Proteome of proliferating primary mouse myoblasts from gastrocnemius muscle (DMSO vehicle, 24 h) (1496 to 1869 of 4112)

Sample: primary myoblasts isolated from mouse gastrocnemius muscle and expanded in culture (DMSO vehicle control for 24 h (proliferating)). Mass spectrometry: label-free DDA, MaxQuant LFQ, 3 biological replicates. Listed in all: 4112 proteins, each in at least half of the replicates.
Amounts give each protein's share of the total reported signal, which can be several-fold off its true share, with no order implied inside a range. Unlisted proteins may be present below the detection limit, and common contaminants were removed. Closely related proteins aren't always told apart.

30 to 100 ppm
• Aaas
• Abcc1
• Abcd3
• Acad8
• Acot2/Acot1
• Acox1
• Acsf2
• Acsl5
• Actc1
• Adh5
• Agk
• Akap12
• Akap9
• Akr7a2
• Alcam
• Aldh4a1
• Alg2
• Amacr
• Ankrd46
• Ano6
• Anp32e
• Ap1b1
• Apoo
• Aqp1
• Arf4
• Arf5
• Arfgap3
• Arid2
• Arl6ip1
• Armc10
• Arpc5
• Atp6v0d1
• Atp6v1g1
• Axl
• Bag2
• Bag6
• Bax
• Baz1a
• Bcl2l13
• Brd4
• Cacna1s
• Camk2d
• Cand2
• Cars1
• Casp3
• Cast
• Cdc16
• Cdc73
• Cdk11b
• Cenpv
• Chchd4
• Chmp4b
• Chordc1
• Chrna1
• Chrng
• Clcn5
• Clint1
• Cluh
• Cmya5
• Cnn2
• Cnot1
• Cnpy4
• Col4a1
• Col4a2
• Col6a2
• Comt
• Cope
• Cops3
• Coq9
• Cpox
• Cpsf3
• Creld2
• Csnk2a2
• Csrp1
• Cstb
• Cstf3
• Ctbp1
• Ctr9
• Cyfip1
• Cyp20a1
• Ddah2
• Ddx49
• Ddx50
• Ddx52
• Degs1
• Dek
• Dhodh
• Dhx29
• Dhx30
• Dnaja3
• Dnajc13
• Dnajc5
• Dnajc8
• Dnm2
• Dock7
• Drg1
• Dut
• Eif4e
• Emg1
• Enthd1
• Epb41l3
• Ermp1
• Ero1a
• Exosc6
• Exosc7
• Fads2
• Fam98a
• Fhl1
• Fhl3
• Fis1
• Fkbp2
• Flot2
• Fmr1
• Fxr2
• Fyttd1
• Gadd45gip1
• Galnt1
• Galnt2
• Gcdh
• Gclm
• Gdi1
• Get3
• Glb1
• Gnai3
• Gnl2
• Gpc4
• Gpx1
• Gpx7
• Gpx8
• Grid2
• Grsf1
• Grwd1
• Hars1
• Hars2
• Hibadh
• Hibch
• Hmgcl
• Hprt1
• Hrc
• Hs2st1
• Hspa13
• Hspa1a/Hspa1b
• Htatsf1
• Idi1
• Ikbip
• Ilk
• Imp4
• Ipo4
• Itm2b
• Itpr3
• Jph2
• Jsrp1
• Kiaa1671
• Klc1
• Knop1
• Krr1
• Lama5
• Lamtor1
• Lpp
• Lrrfip1
• Lrrn1
• Lsm2
• Lss
• Lta4h
• Luc7l3
• Ly75
• Lypla1
• Macroh2a2
• Magt1
• Man2b2
• Map7d1
• Mbd3
• Mbnl1/Mbnl3/Mbnl2
• Mecr
• Memo1
• Metap2
• Mfap1b/Mfap1a
• Mff
• Micos13
• Mmp14
• Mogs
• Mrc2
• Mrpl11
• Mrpl19
• Mrpl21
• Mrpl24
• Mrpl27
• Mrpl4
• Mrpl44
• Mrpl46
• Mrpl47
• Mrps15
• Mrps16
• Mrps18b
• Mrps2
• Mrps24
• Mrps25
• Msi2
• Mtco1
• Mtpap
• Mtpn
• Mvp
• Mybph
• Mycbp
• Nans
• Ncbp2
• Nceh1
• Ndc1
• Ndufa11
• Ndufb3
• Ndufb7
• Ndufb8
• Ndufv3
• Nfs1
• Ngdn
• Noc3l
• Noc4l
• Nop53
• Nop9
• Nploc4
• Nras
• Nsa2
• Nsd1
• Nup188
• Nup54
• Nup88
• Nutf2
• Obsl1
• Otub1
• Paf1
• Pam16
• Pbrm1
• Pcca
• Pcdhgc3
• Pcyox1
• Pdap1
• Pdlim7
• Pex14
• Pfas
• Piezo1
• Pkn2
• Plbd2
• Plin3
• Plod1
• Plscr3
• Pofut2
• Poldip3
• Polr1a
• Polr2c
• Pon3
• Pop1
• Ppa2
• Ppp1r18
• Ppp2r2a
• Ppp4r3a/Ppp4r3b
• Prkaca
• Prp4k
• Prps1
• Psmd5
• Psme1
• Psme3
• Ptbp2
• Ptgis
• Ptpn1
• Pttg1ip
• Pura
• Pwp1
• Pygm
• Rab34
• Rab8a
• Rad21
• Rala
• Ralb
• Rasa1
• Rbbp6
• Rbm19
• Rbm26
• Rbm38/Rbm24
• Rcl1
• Rdh11
• Rrp1
• Rrp7a
• Rsf1
• Runx1
• Sae1
• Scarb2
• Scd2/Scd3/Scd1
• Sdf2
• Sdf2l1
• Sec23ip
• Sel1l
• Selenof
• Sema3e
• Sh3bgrl
• Sh3bgrl3
• Sin3a
• Skic8
• Slc12a4
• Slc12a7
• Slc5a3
• Slk
• Slx9
• Smarcb1
• Smarcc2
• Smarcd3
• Snap23
• Snx3
• Spcs1
• Spcs3
• Sptlc1
• Srm
• Srp68
• Srpk1
• Srsf9
• Stag2
• Stbd1
• Stim2
• Stmn1
• Stom
• Stub1
• Sugt1
• Sumo1
• Supt6h
• Svil
• Syne2
• Taco1
• Tagln
• Tars2
• Tbl1x
• Tcea1
• Thoc5
• Thoc6
• Thop1
• Tial1
• Timm10
• Timm8b
• Tmco1
• Tmed4
• Tmod3
• Tpd52l2
• Tpp1
• Tppp3
• Trio
• Trmt10c
• Trp53i11
• Tspan3
• Tspan6
• Ttll12
• Tuba4a
• Twf1
• Txlna
• Ubap2
• Ube2m
• Ube2v2/Ube2v1
• Ubqln1
• Ubr4
• Ufl1
• Uri1
• Usp9x
• Utp6
• Vamp8
• Vti1b
• Wbp11
• Wdr82
• Xab2
• Yars1
• Ythdf3
• Zc3h11a
• Zcchc8
• Zmym2
• Znf207
• Znf326
• Znf431/Znf354c
• Znf638